**Chronophin (Pdxp), Mus musculus**

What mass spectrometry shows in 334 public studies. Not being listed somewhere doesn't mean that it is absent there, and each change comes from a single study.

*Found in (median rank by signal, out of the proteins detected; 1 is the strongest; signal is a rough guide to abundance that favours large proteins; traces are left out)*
  midbrain | no. 160 of 5100 (1 study)
  dentate gyrus | no. 310 of 3800 (2 studies, 180 to 430)
  corpus callosum | no. 380 of 5100 (2 studies, 300 to 460)
  hypothalamus | no. 350 of 3900 (9 studies, middle half 210 to 530)
  brain interstitial fluid | no. 130 of 510 (1 study)
  NSC-34 cells | no. 500 of 6300 (1 study)
  olfactory bulb | no. 390 of 3600 (3 studies, 330 to 3700)
  neuroblastoma tumor | no. 600 of 8200 (2 studies, 310 to 880)
  cortex | no. 440 of 3400 (4 studies, 76 to 960)
  striatum | no. 550 of 4900 (10 studies, middle half 430 to 960)
  nucleus accumbens | no. 350 of 1700 (4 studies, 170 to 550)
  hippocampus | no. 550 of 4100 (48 studies, middle half 420 to 650)
  retina | no. 490 of 3100 (15 studies, middle half 480 to 540)
  medial prefrontal cortex | no. 440 of 2400 (1 study)
  dentate gyrus granule cell layer | no. 550 of 3700 (1 study)
  frontal cortex | no. 600 of 4200 (3 studies, 360 to 3700)
  mini-oocytes | no. 710 of 6000 (1 study)
  brain | no. 620 of 4400 (46 studies, middle half 440 to 860)
  cerebellum | no. 640 of 3600 (11 studies, middle half 480 to 1000)
  ventral tegmental area | no. 630 of 3200 (1 study)
  late 2-cell embryo | no. 820 of 5200 (2 studies, 370 to 1300)
  cerebral cortex | no. 770 of 4400 (16 studies, middle half 590 to 1100)
  hippocampal neurons | no. 1000 of 7300 (2 studies, 750 to 1300)
  primary neurons | no. 1200 of 9200 (1 study)
  prefrontal cortex | no. 900 of 5600 (4 studies, 680 to 1200)
  neural retina | no. 980 of 6200 (2 studies, 400 to 1600)
  Purkinje cells | no. 640 of 2600 (1 study)
  brainstem | no. 890 of 5000 (2 studies, 800 to 980)
  hippocampal CA pyramidal cell layer | no. 780 of 3800 (1 study)
  late 1-cell embryo | no. 930 of 5200 (2 studies, 400 to 1500)
  cortical cultures | no. 850 of 4200 (1 study)
  thalamus | no. 940 of 5200 (2 studies, 620 to 1300)
  MII oocytes | no. 970 of 5200 (3 studies, 420 to 1700)
  inhibitory forebrain neurons | no. 840 of 3800 (1 study)
  medial forebrain bundle | no. 530 of 1500 (1 study)
  caudate putamen | no. 530 of 1500 (1 study)
  cortical cultures (Mus musculus with Human alphaherpesvirus 1) | no. 890 of 4100 (1 study)
  mixed forebrain culture | no. 820 of 3300 (1 study)
  ventral mesencephalon | no. 560 of 1500 (1 study)
  spinal cord | no. 840 of 3300 (6 studies, 360 to 1500)
  embryonic cerebral cortex | no. 1200 of 6200 (2 studies, 600 to 1800)
  forebrain excitatory neurons | no. 1000 of 4700 (1 study)
  cortical neurons (Mus musculus with West Nile virus) | no. 1100 of 4800 (1 study)
  nucleus pulposus | no. 1000 of 4300 (1 study)
  8-cell embryo | no. 680 of 1900 (4 studies, 410 to 1000)
  suprachiasmatic nucleus | no. 610 of 1500 (1 study)
  4-cell embryo | no. 660 of 1700 (4 studies, 350 to 1100)
  morula | no. 930 of 3300 (3 studies, 430 to 1300)
  cortical neurons | no. 1200 of 5200 (8 studies, middle half 840 to 1600)
  Neuro-2a cells | no. 1200 of 5200 (4 studies, 1000 to 2600)
  cortico-hippocampal neurons | no. 1100 of 3800 (1 study)
  full-grown oocytes | no. 1000 of 3200 (2 studies, 600 to 1400)
  2-cell embryo | no. 770 of 1800 (2 studies, 590 to 960)
  cultured hippocampal neurons | no. 1200 of 4400 (1 study)
  germinal vesicle oocytes | no. 1100 of 3800 (2 studies, 700 to 1500)
  cardiac outflow tract | no. 1500 of 6200 (1 study)
  metaphase II oocytes | no. 750 of 1600 (1 study)
  oocytes | no. 1100 of 3600 (4 studies, 1000 to 3200)
  1-cell embryo | no. 840 of 2000 (2 studies, 680 to 1000)
  blastocyst | no. 1300 of 4400 (3 studies, 1000 to 1400)
  oocytes and preimplantation embryos | no. 1000 of 2600 (1 study)
  forebrain | no. 1400 of 4700 (2 studies, 440 to 2400)
  cerebrospinal fluid | no. 930 of 1900 (3 studies, 490 to 960)
  lung tumor | no. 1400 of 4400 (1 study)
  neocortex | no. 1700 of 5100 (1 study)
  circle of Willis | no. 1500 of 4000 (1 study)
  lens fiber cells | no. 1200 of 2300 (1 study)
  embryo | no. 1800 of 5400 (2 studies, 390 to 3200)
  C2C12 myotubes | no. 1500 of 3600 (1 study)
  motor cortex | no. 1300 of 2100 (1 study)
  astrocytes | no. 2400 of 6800 (2 studies, 1700 to 3200)
  embryo head | no. 2600 of 7400 (1 study)
  cortical astrocytes | no. 2500 of 6500 (1 study)
  T cells | no. 2700 of 7400 (1 study)
  NIH-3T3 cells | no. 2700 of 6800 (1 study)
  spermatocytes | no. 2700 of 7000 (1 study)
  pancreatic epithelial cells | no. 2400 of 5400 (1 study)
  lung adenocarcinoma cells | no. 2400 of 5500 (1 study)
  spermatogonia | no. 2500 of 5900 (2 studies, 2000 to 3000)
  hippocampal graft (Homo sapiens with Mus musculus) | no. 2900 of 7600 (1 study)
  cerebral microvessels | no. 1600 of 2300 (1 study)
  lung fibroblasts | no. 2800 of 7100 (1 study)
  peripheral nerve | no. 1800 of 2900 (1 study)
  somites | no. 3000 of 7500 (1 study)
  spinal cord stem cell cultures | no. 2400 of 4900 (1 study)
  posterior presomitic mesoderm | no. 3000 of 7400 (1 study)
  RAW264.7 cells | no. 2600 of 5700 (2 studies, 2000 to 3300)
  neural progenitor cells | no. 2400 of 4600 (2 studies, 1200 to 3600)
  retinal progenitor cells | no. 2400 of 4700 (1 study)
  activated CD4+ T cells | no. 2500 of 4800 (1 study)
  CD8+ T cells | no. 3000 of 6700 (7 studies, 1800 to 4600)
  C2C12 cells | no. 3100 of 7200 (1 study)
  naive CD4+ T cells | no. 2300 of 4200 (2 studies)
  anterior presomitic mesoderm | no. 3100 of 7500 (1 study)
  CD4+ T cells | no. 3300 of 7400 (3 studies, 3200 to 3500)
  dorsal root ganglion | no. 3600 of 8800 (2 studies, 1200 to 6000)
  ovary | no. 3400 of 7900 (1 study)
  cortical GFP-negative cells | no. 2700 of 4700 (1 study)
  gastrocnemius muscle | no. 2400 of 3800 (2 studies, 2300 to 2500)
  skeletal muscle | no. 3000 of 5600 (4 studies, 2200 to 3200)
  thymus | no. 3600 of 7800 (3 studies, 2200 to 4800)
  NCU10K cells | no. 2400 of 3600 (1 study)
  sciatic nerve | no. 3200 of 6400 (5 studies, 1700 to 4300)
  pancreatic islets | no. 3700 of 8400 (3 studies, 2000 to 5300)
  N9 microglia | no. 3300 of 6300 (1 study)
  BMA3.1A7 cells | no. 3100 of 5500 (1 study)
  induced regulatory T cells | no. 2600 of 3800 (1 study)
  immortalized bone marrow-derived macrophages | no. 3300 of 6300 (1 study)
  heart | no. 3300 of 6000 (2 studies, 2800 to 3700)
  embryonic stem cells | no. 3300 of 5900 (8 studies, middle half 2800 to 3700)
  muscle stem cells | no. 3600 of 6900 (1 study)
  gonadal adipose tissue | no. 3500 of 6400 (1 study)
  Th2 cells | no. 3700 of 7200 (2 studies)
  cytotoxic T cells | no. 3600 of 6700 (4 studies, 3300 to 3900)
  round spermatids | no. 3700 of 7000 (1 study)
  head | no. 3400 of 5800 (1 study)
  Hepa 1-6 cells | no. 4000 of 7800 (1 study)
  hematopoietic progenitor cells | no. 3700 of 6600 (1 study)
  primary myoblasts | no. 3500 of 6000 (1 study)
  γδT17 cells | no. 3600 of 6100 (1 study)
  cancer-associated fibroblasts | no. 3600 of 5500 (1 study)
  BV-2 cells | no. 4100 of 7100 (2 studies, 3700 to 4500)
  embryonic fibroblasts | no. 4100 of 6900 (7 studies, 2700 to 5700)
  testis | no. 4600 of 8400 (3 studies, 3700 to 5000)
  hepatoma cells | no. 4800 of 8600 (1 study)
  gastruloids | no. 3900 of 5500 (1 study)
  microglia | no. 4000 of 6000 (3 studies, 3400 to 4000)
  subcutaneous white adipose tissue | no. 4500 of 7100 (2 studies, 3800 to 5200)
  subcutaneous adipose tissue | no. 5000 of 8700 (1 study)
  blood progenitor cells | no. 4900 of 8300 (1 study)
  spleen | no. 5000 of 8300 (5 studies, 4200 to 5800)
  large intestine | no. 4800 of 7300 (1 study)
  kidney | no. 4900 of 7500 (2 studies, 4100 to 5600)
  MIN6 cells | no. 5200 of 8300 (1 study)
  IMG microglial cells | no. 5100 of 8100 (1 study)
  B cells | no. 4900 of 7200 (2 studies, 4600 to 5200)
  brain endothelial cells | no. 4900 of 7200 (1 study)
  visceral adipose tissue | no. 5500 of 8700 (1 study)

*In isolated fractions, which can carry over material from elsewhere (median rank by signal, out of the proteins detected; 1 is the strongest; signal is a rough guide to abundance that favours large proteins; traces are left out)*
  hippocampus, cytosol | no. 240 of 7800 (1 study)
  cerebral cortex, cytosol | no. 280 of 8200 (1 study)
  cortical cultures, culture medium (Mus musculus with Human alphaherpesvirus 1) | no. 200 of 2600 (1 study)
  cortical cultures, culture medium | no. 280 of 2500 (1 study)
  hippocampus, soluble fraction | no. 310 of 1500 (1 study)
  cortical neuron neurites, neurites | no. 700 of 4500 (1 study)
  brain, membranes | no. 530 of 2300 (2 studies, 320 to 740)
  hippocampus, synaptosomes | no. 790 of 5000 (3 studies, 310 to 1400)
  brain, extracellular vesicles | no. 460 of 1600 (2 studies, 320 to 610)
  cerebral cortex, synaptosomes | no. 1000 of 6400 (2 studies, 640 to 1400)
  retina, membranes | no. 850 of 4200 (1 study)
  striatum synaptosomes, synaptosomes | no. 670 of 2500 (1 study)
  cortical neuron soma, soma | no. 1000 of 5800 (1 study)
  frontal cortex, synaptosomes | no. 740 of 2800 (1 study)
  synaptosomes | no. 770 of 3000 (1 study)
  hippocampus, FACS-sorted mossy fiber synaptosomes | no. 710 of 2400 (1 study)
  striatum, synaptosomes | no. 1400 of 7800 (1 study)
  retina outer nuclear layer, outer nuclear layer | no. 920 of 3200 (1 study)
  cerebral cortex, synaptoneurosomes | no. 1600 of 8600 (1 study)
  bone marrow, cytoplasm | no. 2100 of 8000 (1 study)

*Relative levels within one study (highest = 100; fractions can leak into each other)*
  brain 100, kidney 8, liver 7
  4-cell embryo 100, late 2-cell embryo 97, morula 93, 8-cell embryo 89, down to blastocyst 35
  brain 100, liver 11, kidney 9
  brain 100, skeletal muscle 11, gonadal adipose tissue 7, subcutaneous white adipose tissue 6, down to stomach 3
  dorsal spinal cord 100, dorsal root ganglion 68, sciatic nerve 12, paw skin 4
  fractions of neural stem cells: cytosol 100, whole 47, nucleus 6

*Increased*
  splenic B cells from Cd23-cre mice activated for 24 h on CD40L-expressing feeder cells with IL-4 | Eif4a1 knockout vs wild type | 1.7x (n=3)
  splenic CD23+ B cells from mice, purified and stimulated in vitro | TLR9 ligand added vs none, in wild-type B cells stimulated with anti-IgM and anti-CD40 | 1.7x (n=4)
  splenic CD23+ B cells from mice, purified and stimulated in vitro | TLR9 ligand added vs none, in Rock1 knockout B cells stimulated with anti-IgM and anti-CD40 | 1.6x (n=4)
  brain of C57BL/6J mice | 4 weeks vs 1 week of age | 1.7x (n=9)
  kidney of C57BL/6J mice | 4 weeks vs 1 week of age | 2.2x (n=10)
  liver of male C57BL/6 mice | NPLC0393 vs no NPLC0393, both with CCl4 | 1.4x (n=3)
  neocortex lysate of CD-1 mice | E15.5 vs E14 | 2.5x (n=3)
  oocytes isolated from mouse ovaries | postnatal day 15 vs day 10 | 1.8x (n=6)

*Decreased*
  blastocysts from C57BL/6J female x PWK/PhJ male mice, cultured in vitro from 8-cell embryos vs full-grown oocytes of C57BL/6J female mice | blastocyst vs full-grown oocyte | 8x (n=2)
  membrane fraction of bone marrow cells from INR leukemic mice co-cultured with bone marrow endothelial cells | Compound 27 Elovl1 inhibitor (7 days) vs vehicle | 2.4x (n=3)
  C2C12 mouse myoblast cell lysates | Igf2 GGCT motif deletion vs wild type | 1.9x
  CD8+ T cells from wild-type mice | CD3/CD28 stimulation for 48 h vs not stimulated, Foxk1 knockout | 1.7x (n=4)
  mouse E14Tg2a embryonic stem cells | CHIR99021 only (PD0325901 withdrawn) for 1 day vs 2iL | 1.7x (n=3)
  medium conditioned for 24 h by gonadal white adipose tissue adipocytes from high-fat-diet-fed mice | medium from Atg7 knockout adipocytes vs medium from wild type adipocytes, both on high-fat diet | 2.6x (n=4)
  quiescent primary lung fibroblasts from mice, grown to confluence in culture | 32 °C vs 37 °C, both in 350 mOsm/l medium | 1.6x (n=2)
  oocyte-like cells (mini-oocytes) induced in culture from mouse embryonic stem cells vs fully grown oocytes collected from ovaries of mice | 8F mini-oocytes (day 21) vs in vivo fully grown oocytes | 2x (n=3)
  MutuDC dendritic cell line from mouse | CpG vs mock | 2.6x (n=3)
  pancreatic islets of female mice | beta-cell Vps41 knockout vs floxed control | 4.1x (n=3)
  sorted male germ cells from mouse testis | zygotene vs leptotene spermatocytes | 1.6x (n=3)
  sorted male germ cells from mouse testis | early diplotene vs late pachytene spermatocytes | 2.2x (n=3)

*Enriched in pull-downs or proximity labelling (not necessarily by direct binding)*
  immunoprecipitates from mouse hippocampus extract | anti-Neuroligin 2 IP vs anti-Gria2/3 control IP | 2.1x (n=4)
  anti-HA lysosome immunoprecipitates from mouse Neuro-2a neuroblastoma cells | TMEM192-3xHA anti-HA LysoIP vs untagged background, cells without human APOE | 9.8x (n=3)
  anti-HA lysosome immunoprecipitates from mouse Neuro-2a neuroblastoma cells | TMEM192-3xHA anti-HA LysoIP vs untagged background, cells expressing human APOE3 | 12x (n=3)

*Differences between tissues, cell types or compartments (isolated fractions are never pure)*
  extracellular vesicles from mouse 4T1 breast cancer cells | MoVes vs large EVs | 1.8x lower (n=3)
  Mus musculus | brain capillary fraction vs whole brain lysate | 4.6x lower (n=4)
  Mus musculus | isolated brain endothelial cells vs full brain tissue | quantified only in Full brain (n=4)
  Mus musculus | dentate gyrus granule cells vs CA pyramidal cells | 1.5x higher (n=2)
  Mus musculus | kidney vs brain | 12x lower (n=2)
  Mus musculus | liver vs brain | 14x lower (n=2)
  Mus musculus | liver vs brain | 9.4x lower (n=2)
  mouse neural stem cells | nucleus vs whole cell input | 7.2x lower (n=4)
  mouse neural stem cells | nucleus vs cytosol | 16x lower (n=4)
  Mus musculus | outer nuclear layer vs photoreceptor segments, in control mice | 1.9x higher (n=6)
  Mus musculus | thymus vs spleen | quantified only in thymus (n=3)